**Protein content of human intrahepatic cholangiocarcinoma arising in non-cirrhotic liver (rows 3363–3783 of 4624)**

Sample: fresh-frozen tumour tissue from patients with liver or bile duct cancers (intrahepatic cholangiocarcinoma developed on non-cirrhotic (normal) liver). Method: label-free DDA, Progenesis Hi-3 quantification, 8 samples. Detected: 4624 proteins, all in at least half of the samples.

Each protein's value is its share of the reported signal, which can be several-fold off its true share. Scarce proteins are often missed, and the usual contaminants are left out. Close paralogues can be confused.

gene name	protein	share (ppm)	detected in
PRKAB2	5'-AMP-activated protein kinase subunit beta-2	8.6	8/8
CNIH4	Protein cornichon homolog 4	8.6	8/8
ALAD	Delta-aminolevulinic acid dehydratase	8.6	8/8
VWA8	von Willebrand factor A domain-containing protein 8	8.5	8/8
UBL4A	Ubiquitin-like protein 4A	8.5	8/8
B4GALT7	Beta-1,4-galactosyltransferase 7	8.5	8/8
NOC3L	Nucleolar complex protein 3 homolog	8.5	8/8
FAM114A2	Protein FAM114A2	8.5	8/8
FN3K	Fructosamine-3-kinase	8.5	8/8
NUDCD2	NudC domain-containing protein 2	8.4	8/8
PEX1	Peroxisomal ATPase PEX1	8.4	8/8
TARS2	Threonine--tRNA ligase, mitochondrial	8.4	8/8
INTS7	Integrator complex subunit 7	8.4	8/8
LMTK2	Serine/threonine-protein kinase LMTK2	8.4	8/8
MMS19	MMS19 nucleotide excision repair protein homolog	8.4	8/8
PRPF40A	Pre-mRNA-processing factor 40 homolog A	8.4	8/8
SERPINB9	Serpin B9	8.3	8/8
MCTS1	Malignant T-cell-amplified sequence 1	8.3	8/8
SH3GLB2	Endophilin-B2	8.3	8/8
ACSL6	Long-chain-fatty-acid--CoA ligase 6	8.3	8/8
ADGRG1	Adhesion G-protein coupled receptor G1	8.3	8/8
PHC2	Polyhomeotic-like protein 2	8.3	8/8
SAP30BP	SAP30-binding protein	8.3	8/8
OAF	Out at first protein homolog	8.3	8/8
TXNDC15	Thioredoxin domain-containing protein 15	8.2	8/8
SGTA	Small glutamine-rich tetratricopeptide repeat-containing protein alpha	8.2	8/8
EXOC1	Exocyst complex component 1	8.2	8/8
PMVK	Phosphomevalonate kinase	8.2	8/8
VTI1B	Vesicle transport through interaction with t-SNAREs homolog 1B	8.2	8/8
GDAP1	Ganglioside-induced differentiation-associated protein 1	8.2	8/8
CEBPZ	CCAAT/enhancer-binding protein zeta	8.2	8/8
TAF5	Transcription initiation factor TFIID subunit 5	8.2	8/8
SCLY	Selenocysteine lyase	8.2	8/8
NARS2	Asparaginyl-tRNA synthetase	8.2	8/8
PARS2	Probable proline--tRNA ligase, mitochondrial	8.1	8/8
CCDC51	Mitochondrial potassium channel	8.1	8/8
PSAP	Prosaposin	8.1	8/8
AMFR	E3 ubiquitin-protein ligase AMFR	8.1	8/8
SEPHS2	Selenide, water dikinase 2	8.1	8/8
CHPF2	Chondroitin sulfate glucuronyltransferase	8.1	8/8
CNNM4	Metal transporter CNNM4	8.1	8/8
IFITM3	Interferon-induced transmembrane protein 3	8.1	8/8
EXOSC3	Exosome complex component RRP40	8.1	8/8
SFXN5	Sideroflexin-5	8.1	8/8
SLCO1B1	Solute carrier organic anion transporter family member 1B1	8.1	8/8
VSIG1	V-set and immunoglobulin domain-containing protein 1	8.1	8/8
EDEM3	ER degradation-enhancing alpha-mannosidase-like protein 3	8	8/8
FIBP	Acidic fibroblast growth factor intracellular-binding protein	8	8/8
HNF1B	Hepatocyte nuclear factor 1-beta	8	8/8
PHLDB1	Pleckstrin homology-like domain family B member 1	8	8/8
KDELR2	ER lumen protein-retaining receptor 2	8	8/8
EIF2B4	Translation initiation factor eIF2B subunit delta	8	8/8
ITPRID2	Protein ITPRID2	8	8/8
CARD19	Caspase recruitment domain-containing protein 19	8	8/8
MTA2	Metastasis-associated protein MTA2	8	8/8
EXOSC2	Exosome complex component RRP4	8	8/8
ABHD17B	Alpha/beta hydrolase domain-containing protein 17B	8	8/8
NOL6	Nucleolar protein 6	8	8/8
NUMB	Protein numb homolog	8	8/8
FLAD1	FAD synthase	8	8/8
PRPSAP1	Phosphoribosyl pyrophosphate synthase-associated protein 1	7.9	8/8
PPP6R3	Serine/threonine-protein phosphatase 6 regulatory subunit 3	7.9	8/8
SNTB2	Beta-2-syntrophin	7.9	8/8
DCAF8	DDB1- and CUL4-associated factor 8	7.9	8/8
SRSF6	Serine/arginine-rich splicing factor 6	7.9	8/8
GDF15	Growth/differentiation factor 15	7.9	8/8
CTBP2	C-terminal-binding protein 2	7.9	8/8
CPB1	Carboxypeptidase B	7.9	8/8
TLCD4	TLC domain-containing protein 4	7.9	8/8
GALE	UDP-glucose 4-epimerase	7.8	8/8
WDR75	WD repeat-containing protein 75	7.8	8/8
COPS6	COP9 signalosome complex subunit 6	7.8	8/8
ABHD3	Phospholipase ABHD3	7.8	8/8
TIMM29	Mitochondrial import inner membrane translocase subunit Tim29	7.8	8/8
BAG3	BAG family molecular chaperone regulator 3	7.8	8/8
NELFB	Negative elongation factor B	7.7	8/8
PXMP4	Peroxisomal membrane protein 4	7.7	8/8
AQP9	Aquaporin-9	7.7	8/8
NCAM1	Neural cell adhesion molecule 1	7.7	8/8
USP10	Ubiquitin carboxyl-terminal hydrolase 10	7.7	8/8
TRIP10	Cdc42-interacting protein 4	7.7	8/8
CERS6	Ceramide synthase 6	7.7	8/8
DNASE2	Deoxyribonuclease-2-alpha	7.7	8/8
CYBRD1	Plasma membrane ascorbate-dependent reductase CYBRD1	7.7	8/8
STEAP4	Metalloreductase STEAP4	7.7	8/8
WDR36	WD repeat-containing protein 36	7.6	8/8
BIN1	Myc box-dependent-interacting protein 1	7.6	8/8
NELFA	Negative elongation factor A	7.6	8/8
RELA	Transcription factor p65	7.6	8/8
EPHA2	Ephrin type-A receptor 2	7.6	8/8
ARRDC1	Arrestin domain-containing protein 1	7.6	8/8
IL6ST	Interleukin-6 receptor subunit beta	7.5	8/8
P4HTM	Transmembrane prolyl 4-hydroxylase	7.5	8/8
SSH3	Protein phosphatase Slingshot homolog 3	7.5	8/8
RALGAPB	Ral GTPase-activating protein subunit beta	7.5	8/8
UBA7	Ubiquitin-like modifier-activating enzyme 7	7.5	8/8
TMEM59	Transmembrane protein 59	7.5	8/8
DDX56	Probable ATP-dependent RNA helicase DDX56	7.5	8/8
RPF2	Ribosome production factor 2 homolog	7.5	8/8
LRRC32	Transforming growth factor beta activator LRRC32	7.5	8/8
HMGB3	High mobility group protein B3	7.5	8/8
PLTP	Phospholipid transfer protein	7.4	8/8
TLR3	Toll-like receptor 3	7.4	8/8
AIP	AH receptor-interacting protein	7.4	8/8
NSUN2	RNA cytosine C(5)-methyltransferase NSUN2	7.4	8/8
IGBP1	Immunoglobulin-binding protein 1	7.4	8/8
NCBP2	Nuclear cap-binding protein subunit 2	7.4	8/8
REEP3	Receptor expression-enhancing protein 3	7.4	8/8
TPST2	Protein-tyrosine sulfotransferase 2	7.4	8/8
PDK1	[Pyruvate dehydrogenase (acetyl-transferring)] kinase isozyme 1, mitochondrial	7.4	8/8
SLC16A1	Monocarboxylate transporter 1	7.4	8/8
RHBDD2	Rhomboid domain-containing protein 2	7.4	8/8
TMEM161A	Transmembrane protein 161A	7.4	8/8
GALNT10	Polypeptide N-acetylgalactosaminyltransferase 10	7.4	8/8
PKD2	Polycystin-2	7.4	8/8
PEX16	Peroxisomal membrane protein PEX16	7.3	8/8
MET	Hepatocyte growth factor receptor	7.3	8/8
TMEM63B	Mechanosensitive cation channel TMEM63B	7.3	8/8
HSD3B7	3 beta-hydroxysteroid dehydrogenase type 7	7.3	8/8
EXOC8	Exocyst complex component 8	7.3	8/8
PPP4R1	Serine/threonine-protein phosphatase 4 regulatory subunit 1	7.3	8/8
IYD	Iodotyrosine deiodinase 1	7.3	8/8
PARVG	Gamma-parvin	7.3	8/8
PEDS1	Plasmanylethanolamine desaturase 1	7.3	8/8
PPP4C	Serine/threonine-protein phosphatase 4 catalytic subunit	7.3	8/8
COPS7A	COP9 signalosome complex subunit 7a	7.3	8/8
ARFGAP2	ADP-ribosylation factor GTPase-activating protein 2	7.3	8/8
FAM3A	Protein FAM3A	7.2	8/8
CELA3B	Chymotrypsin-like elastase family member 3B	7.2	8/8
ACSF2	Medium-chain acyl-CoA ligase ACSF2, mitochondrial	7.2	8/8
SPAG9	C-Jun-amino-terminal kinase-interacting protein 4	7.2	8/8
PQBP1	Polyglutamine-binding protein 1	7.2	8/8
HID1	Protein HID1	7.1	8/8
SMARCB1	SWI/SNF-related matrix-associated actin-dependent regulator of chromatin subfamily B member 1	7.1	8/8
TNS3	Tensin-3	7.1	8/8
ACP5	Tartrate-resistant acid phosphatase type 5	7.1	8/8
GPAM	Glycerol-3-phosphate acyltransferase 1, mitochondrial	7.1	8/8
HDHD2	Haloacid dehalogenase-like hydrolase domain-containing protein 2	7.1	8/8
NOP9	Nucleolar protein 9	7.1	8/8
CSGALNACT2	Chondroitin sulfate N-acetylgalactosaminyltransferase 2	7.1	8/8
MTHFD2	Bifunctional methylenetetrahydrofolate dehydrogenase/cyclohydrolase, mitochondrial	7	8/8
STAM2	Signal transducing adapter molecule 2	7	8/8
PIH1D1	PIH1 domain-containing protein 1	7	8/8
IFIT1	Antiviral innate immune response effector IFIT1	7	8/8
AP1G2	AP-1 complex subunit gamma-like 2	7	8/8
TMEM87B	Transmembrane protein 87B	7	8/8
MTHFD1L	Monofunctional C1-tetrahydrofolate synthase, mitochondrial	7	8/8
WDR37	WD repeat-containing protein 37	7	8/8
TMEM163	Transmembrane protein 163	7	8/8
MIOS	GATOR2 complex protein MIOS	6.9	8/8
PNKP	Bifunctional polynucleotide phosphatase/kinase	6.9	8/8
ACSS2	Acetyl-coenzyme A synthetase, cytoplasmic	6.9	8/8
INTS9	Integrator complex subunit 9	6.9	8/8
APOL3	Apolipoprotein L3	6.9	8/8
MMP12	Macrophage metalloelastase	6.9	8/8
MVK	Mevalonate kinase	6.9	8/8
DICER1	Endoribonuclease Dicer	6.9	8/8
PTPN9	Tyrosine-protein phosphatase non-receptor type 9	6.9	8/8
DUSP23	Dual specificity protein phosphatase 23	6.8	8/8
LXN	Latexin	6.8	8/8
ENAH	Protein enabled homolog	6.8	8/8
BYSL	Bystin	6.8	8/8
STK11IP	Serine/threonine-protein kinase 11-interacting protein	6.8	8/8
EML2	Echinoderm microtubule-associated protein-like 2	6.8	8/8
GSS	Glutathione synthetase	6.8	8/8
RUFY1	RUN and FYVE domain-containing protein 1	6.8	8/8
SLC9A6	Sodium/hydrogen exchanger 6	6.7	8/8
ACSS3	Acyl-CoA synthetase short-chain family member 3, mitochondrial	6.7	8/8
GEMIN5	Gem-associated protein 5	6.7	8/8
NFS1	Cysteine desulfurase	6.7	8/8
PDIA2	Protein disulfide-isomerase A2	6.7	8/8
CDH3	Cadherin-3	6.7	8/8
PREP	Prolyl endopeptidase	6.7	8/8
TRMT1L	tRNA (guanine(27)-N(2))-dimethyltransferase	6.7	8/8
HNF4A	Hepatocyte nuclear factor 4-alpha	6.7	8/8
ITGA7	Integrin alpha-7	6.7	8/8
IRAG1	Inositol 1,4,5-triphosphate receptor associated 1	6.7	8/8
MT-CYB	Cytochrome b	6.7	8/8
SLC30A6	Zinc transporter 6	6.7	8/8
GPHN	Gephyrin	6.7	8/8
ARHGEF10L	Rho guanine nucleotide exchange factor 10-like protein	6.7	8/8
HSPA12A	Heat shock 70 kDa protein 12A	6.6	8/8
TRIOBP	TRIO and F-actin-binding protein	6.6	8/8
NABP2	SOSS complex subunit B1	6.6	8/8
THUMPD1	THUMP domain-containing protein 1	6.6	8/8
PITPNB	Phosphatidylinositol transfer protein beta isoform	6.6	8/8
TBL3	Transducin beta-like protein 3	6.6	8/8
CTNNBL1	Beta-catenin-like protein 1	6.6	8/8
ABCC6	ATP-binding cassette sub-family C member 6	6.6	8/8
MZT2B	Mitotic-spindle organizing protein 2B	6.5	8/8
CLN8	Protein CLN8	6.5	8/8
ELOB	Elongin-B	6.5	8/8
ITGA2B	Integrin alpha-IIb	6.5	8/8
PPP1R8	Nuclear inhibitor of protein phosphatase 1	6.5	8/8
DAAM1	Disheveled-associated activator of morphogenesis 1	6.5	8/8
ARFGAP3	ADP-ribosylation factor GTPase-activating protein 3	6.5	8/8
ACP1	Low molecular weight phosphotyrosine protein phosphatase	6.5	8/8
GALNT6	Polypeptide N-acetylgalactosaminyltransferase 6	6.5	8/8
NIT1	Deaminated glutathione amidase	6.5	8/8
RIGI	Antiviral innate immune response receptor RIG-I	6.5	8/8
B3GALT5	Beta-1,3-galactosyltransferase 5	6.4	8/8
PACS1	Phosphofurin acidic cluster sorting protein 1	6.4	8/8
FBN1	Fibrillin-1	6.4	8/8
APOM	Apolipoprotein M	6.4	8/8
DDX60	Probable ATP-dependent RNA helicase DDX60	6.4	8/8
ADSS2	Adenylosuccinate synthetase isozyme 2	6.4	8/8
KRR1	KRR1 small subunit processome component homolog	6.4	8/8
SUOX	Sulfite oxidase, mitochondrial	6.4	8/8
DST	Dystonin	6.4	8/8
NUP188	Nucleoporin NUP188	6.4	8/8
KPNA5	Importin subunit alpha-6	6.4	8/8
GBP2	Guanylate-binding protein 2	6.3	8/8
C12orf57	Protein C10	6.3	8/8
LARP7	La-related protein 7	6.3	8/8
MGAT5	Alpha-1,6-mannosylglycoprotein 6-beta-N-acetylglucosaminyltransferase A	6.3	8/8
GIT2	ARF GTPase-activating protein GIT2	6.3	8/8
SLC3A1	Amino acid transporter heavy chain SLC3A1	6.3	8/8
VILL	Villin-like protein	6.3	8/8
LLGL2	LLGL scribble cell polarity complex component 2	6.3	8/8
SH3BP1	SH3 domain-binding protein 1	6.3	8/8
SLC18B1	MFS-type transporter SLC18B1	6.3	8/8
TP53I11	Tumor protein p53-inducible protein 11	6.3	8/8
ARHGEF18	Rho guanine nucleotide exchange factor 18	6.2	8/8
NOTCH3	Neurogenic locus notch homolog protein 3	6.2	8/8
OXSM	3-oxoacyl-[acyl-carrier-protein] synthase, mitochondrial	6.2	8/8
OPLAH	5-oxoprolinase	6.2	8/8
MYG1	MYG1 exonuclease	6.2	8/8
MXRA8	Matrix remodeling-associated protein 8	6.2	8/8
CLSTN1	Calsyntenin-1	6.2	8/8
RNF5	E3 ubiquitin-protein ligase RNF5	6.2	8/8
ARMCX2	Armadillo repeat-containing X-linked protein 2	6.2	8/8
TUBGCP2	Gamma-tubulin complex component 2	6.1	8/8
MRRF	Ribosome-recycling factor, mitochondrial	6.1	8/8
ECHDC1	Ethylmalonyl-CoA decarboxylase	6.1	8/8
PAFAH2	Platelet-activating factor acetylhydrolase 2, cytoplasmic	6.1	8/8
PEX6	Peroxisomal ATPase PEX6	6.1	8/8
COG6	Conserved oligomeric Golgi complex subunit 6	6.1	8/8
MAN2A2	Alpha-mannosidase 2x	6.1	8/8
SP100	Nuclear autoantigen Sp-100	6.1	8/8
SCD	Stearoyl-CoA desaturase	6.1	8/8
EFEMP2	EGF-containing fibulin-like extracellular matrix protein 2	6	8/8
MMP19	Matrix metalloproteinase-19	6	8/8
FAM210B	Protein FAM210B, mitochondrial	6	8/8
PES1	Pescadillo homolog	6	8/8
ZC3H15	Zinc finger CCCH domain-containing protein 15	6	8/8
IDE	Insulin-degrading enzyme	6	8/8
OPTN	Optineurin	6	8/8
ACAP2	Arf-GAP with coiled-coil, ANK repeat and PH domain-containing protein 2	6	8/8
TACC1	Transforming acidic coiled-coil-containing protein 1	6	8/8
BAIAP2	BAR/IMD domain-containing adapter protein 2	6	8/8
MMAA	Methylmalonic aciduria type A protein, mitochondrial	6	8/8
DDX54	ATP-dependent RNA helicase DDX54	6	8/8
LPXN	Leupaxin	6	8/8
SERPINB5	Serpin B5	6	8/8
SUGT1	Protein SGT1 homolog	5.9	7/8
DPM2	Dolichol phosphate-mannose biosynthesis regulatory protein	5.9	8/8
TMEM160	Transmembrane protein 160	5.9	8/8
JPT2	Jupiter microtubule associated homolog 2	5.9	8/8
ARFGEF1	Brefeldin A-inhibited guanine nucleotide-exchange protein 1	5.9	8/8
MALL	MAL-like protein	5.9	8/8
TSR1	Pre-rRNA-processing protein TSR1 homolog	5.9	8/8
POMGNT1	Protein O-linked-mannose beta-1,2-N-acetylglucosaminyltransferase 1	5.9	8/8
TERF2IP	Telomeric repeat-binding factor 2-interacting protein 1	5.8	8/8
HDHD5	Haloacid dehalogenase-like hydrolase domain-containing 5	5.8	8/8
JSRP1	Junctional sarcoplasmic reticulum protein 1	5.8	8/8
TMLHE	Trimethyllysine dioxygenase, mitochondrial	5.8	8/8
CORO2A	Coronin-2A	5.8	8/8
PTPN11	Tyrosine-protein phosphatase non-receptor type 11	5.8	8/8
PBRM1	Protein polybromo-1	5.8	8/8
MYO5A	Unconventional myosin-Va	5.8	8/8
SLC4A7	Sodium bicarbonate cotransporter 3	5.8	8/8
STARD10	START domain-containing protein 10	5.8	8/8
CEACAM5	Cell adhesion molecule CEACAM5	5.7	8/8
RAD50	DNA repair protein RAD50	5.7	8/8
MRPS16	Small ribosomal subunit protein bS16m	5.7	8/8
AGMO	Alkylglycerol monooxygenase	5.7	8/8
SLC66A2	Solute carrier family 66 member 2	5.7	8/8
FNTA	Protein farnesyltransferase/geranylgeranyltransferase type-1 subunit alpha	5.7	8/8
GALM	Galactose mutarotase	5.7	8/8
MCM4	DNA replication licensing factor MCM4	5.7	8/8
CTPS2	CTP synthase 2	5.7	8/8
IDUA	Alpha-L-iduronidase	5.7	8/8
MRPL34	Large ribosomal subunit protein bL34m	5.7	8/8
GIMAP5	GTPase IMAP family member 5	5.7	8/8
DIMT1	Dimethyladenosine transferase	5.7	8/8
SLC25A30	Kidney mitochondrial carrier protein 1	5.7	8/8
TEP1	Telomerase protein component 1	5.6	8/8
LAS1L	Ribosomal biogenesis protein LAS1L	5.6	8/8
LRCH4	Leucine-rich repeat and calponin homology domain-containing protein 4	5.6	8/8
ABCF3	ATP-binding cassette sub-family F member 3	5.6	8/8
NUP35	Nucleoporin NUP35	5.6	8/8
BAG2	BAG family molecular chaperone regulator 2	5.6	8/8
AFM	Afamin	5.6	8/8
ADCK5	Uncharacterized aarF domain-containing protein kinase 5	5.6	8/8
PTGS2	Prostaglandin G/H synthase 2	5.6	8/8
CSRP2	Cysteine and glycine-rich protein 2	5.6	8/8
H1-4	Histone H1.4	5.6	8/8
PPM1G	Protein phosphatase 1G	5.6	8/8
GLYAT	Glycine N-acyltransferase	5.6	8/8
SNX8	Sorting nexin-8	5.6	8/8
ARHGEF7	Rho guanine nucleotide exchange factor 7	5.6	8/8
ARVCF	Splicing regulator ARVCF	5.6	8/8
MME	Neprilysin	5.6	8/8
ATXN10	Ataxin-10	5.5	8/8
NUDCD1	NudC domain-containing protein 1	5.5	8/8
FUCA2	Plasma alpha-L-fucosidase	5.5	8/8
NUDCD3	NudC domain-containing protein 3	5.5	8/8
XPO7	Exportin-7	5.5	8/8
IWS1	Protein IWS1 homolog	5.5	8/8
EEA1	Early endosome antigen 1	5.5	8/8
RBM28	RNA-binding protein 28	5.5	8/8
IAH1	Isoamyl acetate-hydrolyzing esterase 1 homolog	5.5	8/8
PPP2R5D	Serine/threonine-protein phosphatase 2A 56 kDa regulatory subunit delta isoform	5.4	8/8
FAT1	Protocadherin Fat 1	5.4	8/8
ACSF3	Malonate--CoA ligase ACSF3, mitochondrial	5.4	8/8
DIAPH2	Protein diaphanous homolog 2	5.4	8/8
DMGDH	Dimethylglycine dehydrogenase, mitochondrial	5.4	8/8
VPS11	Vacuolar protein sorting-associated protein 11 homolog	5.4	8/8
PHIP	PH-interacting protein	5.4	8/8
ASCC2	Activating signal cointegrator 1 complex subunit 2	5.4	8/8
INTS15	Integrator complex subunit 15	5.4	8/8
MUC5AC	Mucin-5AC	5.4	8/8
TMEM62	Transmembrane protein 62	5.4	8/8
NFKB2	Nuclear factor NF-kappa-B p100 subunit	5.4	8/8
RANBP6	Ran-binding protein 6	5.4	8/8
EXTL2	Exostosin-like 2	5.4	8/8
GIT1	ARF GTPase-activating protein GIT1	5.3	8/8
TRIP12	E3 ubiquitin-protein ligase TRIP12	5.3	8/8
GLUL	Glutamine synthetase	5.3	8/8
RPP30	Ribonuclease P protein subunit p30	5.3	8/8
ARHGAP17	Rho GTPase-activating protein 17	5.3	8/8
FGL1	Fibrinogen-like protein 1	5.3	8/8
STAU2	Double-stranded RNA-binding protein Staufen homolog 2	5.3	8/8
YAP1	Transcriptional coactivator YAP1	5.3	8/8
ABCF2	ATP-binding cassette sub-family F member 2	5.3	8/8
MST1R	Macrophage-stimulating protein receptor	5.3	8/8
RELCH	RAB11-binding protein RELCH	5.3	8/8
GNL3	Guanine nucleotide-binding protein-like 3	5.3	8/8
TMEM231	Transmembrane protein 231	5.2	8/8
SUCLA2	Succinate--CoA ligase [ADP-forming] subunit beta, mitochondrial	5.2	8/8
MYO9B	Unconventional myosin-IXb	5.2	8/8
MPG	DNA-3-methyladenine glycosylase	5.2	8/8
HFE	Hereditary hemochromatosis protein	5.2	8/8
MYO1A	Unconventional myosin-Ia	5.2	8/8
GOLGA4	Golgin subfamily A member 4	5.2	8/8
CYP4V2	Cytochrome P450 4V2	5.2	8/8
NT5C	5'(3')-deoxyribonucleotidase, cytosolic type	5.2	8/8
MSH2	DNA mismatch repair protein Msh2	5.2	8/8
ZFR	Zinc finger RNA-binding protein	5.2	8/8
PAPSS2	Bifunctional 3'-phosphoadenosine 5'-phosphosulfate synthase 2	5.2	8/8
SLC46A1	Proton-coupled folate transporter	5.2	8/8
RAPH1	Ras-associated and pleckstrin homology domains-containing protein 1	5.1	8/8
CDH5	Cadherin-5	5.1	8/8
LGALS2	Galectin-2	5.1	8/8
THUMPD3	tRNA (guanine(6)-N(2))-methyltransferase THUMP3	5.1	8/8
GIGYF2	GRB10-interacting GYF protein 2	5.1	8/8
PARP9	Protein mono-ADP-ribosyltransferase PARP9	5.1	8/8
AS3MT	Arsenite methyltransferase	5.1	8/8
NAT8	N-acetyltransferase 8	5.1	8/8
DHX16	Pre-mRNA-splicing factor ATP-dependent RNA helicase DHX16	5.1	8/8
FAR1	Fatty acyl-CoA reductase 1	5.1	8/8
STK4	Serine/threonine-protein kinase 4	5.1	8/8
PPP1R18	Phostensin	5.1	8/8
FADS2	Acyl-CoA 6-desaturase	5.1	8/8
FAM83H	Protein FAM83H	5.1	8/8
SPTBN2	Spectrin beta chain, non-erythrocytic 2	5.1	8/8
BLTP2	Bridge-like lipid transfer protein family member 2	5.1	8/8
ACAT2	Acetyl-CoA acetyltransferase, cytosolic	5	8/8
FCGBP	IgGFc-binding protein	5	8/8
VPS52	Vacuolar protein sorting-associated protein 52 homolog	5	8/8
UFC1	Ubiquitin-fold modifier-conjugating enzyme 1	5	8/8
TUSC3	Dolichyl-diphosphooligosaccharide--protein glycosyltransferase subunit TUSC3	5	8/8
ISY1	Pre-mRNA-splicing factor ISY1 homolog	5	8/8
DUOX2	Dual oxidase 2	5	8/8
SEPSECS	O-phosphoseryl-tRNA(Sec) selenium transferase	5	8/8
UFD1	Ubiquitin recognition factor in ER-associated degradation protein 1	5	8/8
AKR1D1	Aldo-keto reductase family 1 member D1	5	8/8
BTN3A3	Butyrophilin subfamily 3 member A3	5	8/8
TRIP6	Thyroid receptor-interacting protein 6	5	8/8
SCAF4	SR-related and CTD-associated factor 4	5	8/8
SPTB	Spectrin beta chain, erythrocytic	5	8/8
SERPINA4	Kallistatin	5	8/8
PEX3	Peroxisomal biogenesis factor 3	5	8/8
CARM1	Histone-arginine methyltransferase CARM1	5	8/8
VPS51	Vacuolar protein sorting-associated protein 51 homolog	5	8/8
SAE1	SUMO-activating enzyme subunit 1	5	8/8
CD38	ADP-ribosyl cyclase/cyclic ADP-ribose hydrolase 1	4.9	8/8
TMEM177	Transmembrane protein 177	4.9	8/8
ZMYND8	MYND-type zinc finger-containing chromatin reader ZMYND8	4.9	8/8
DHX8	ATP-dependent RNA helicase DHX8	4.9	8/8
TRADD	Tumor necrosis factor receptor type 1-associated DEATH domain protein	4.9	8/8
NPEPL1	Probable aminopeptidase NPEPL1	4.9	8/8
AKR7A2	Aflatoxin B1 aldehyde reductase member 2	4.9	8/8
ANXA10	Annexin A10	4.9	8/8
FGD4	FYVE, RhoGEF and PH domain-containing protein 4	4.9	8/8
TJP3	Tight junction protein ZO-3	4.9	8/8
TXLNA	Alpha-taxilin	4.9	8/8
FAM174A	Membrane protein FAM174A	4.9	8/8
POGLUT3	Protein O-glucosyltransferase 3	4.9	8/8
SGPP1	Sphingosine-1-phosphate phosphatase 1	4.9	8/8
ANKRD44	Serine/threonine-protein phosphatase 6 regulatory ankyrin repeat subunit B	4.9	8/8
TLR2	Toll-like receptor 2	4.9	8/8
STAT5A	Signal transducer and activator of transcription 5A	4.9	8/8
GALNT12	Polypeptide N-acetylgalactosaminyltransferase 12	4.9	8/8
MRS2	Magnesium transporter MRS2 homolog, mitochondrial	4.9	8/8
NECAP2	Adaptin ear-binding coat-associated protein 2	4.9	8/8
SERPINA6	Corticosteroid-binding globulin	4.8	8/8
CTSS	Cathepsin S	4.8	8/8
MAPK14	Mitogen-activated protein kinase 14	4.8	8/8
CTRC	Chymotrypsin-C	4.8	8/8
NELFCD	Negative elongation factor C/D	4.7	8/8
HOOK1	Protein Hook homolog 1	4.7	8/8
SLC5A1	Sodium/glucose cotransporter 1	4.7	8/8
CUL1	Cullin-1	4.7	8/8
MYO18A	Unconventional myosin-XVIIIa	4.7	8/8
ABHD17C	Alpha/beta hydrolase domain-containing protein 17C	4.7	8/8
PDGFD	Platelet-derived growth factor D	4.7	8/8
SCIN	Scinderin	4.7	8/8
EXOC5	Exocyst complex component 5	4.7	8/8
UBA5	Ubiquitin-like modifier-activating enzyme 5	4.7	8/8
UCHL1	Ubiquitin carboxyl-terminal hydrolase isozyme L1	4.7	8/8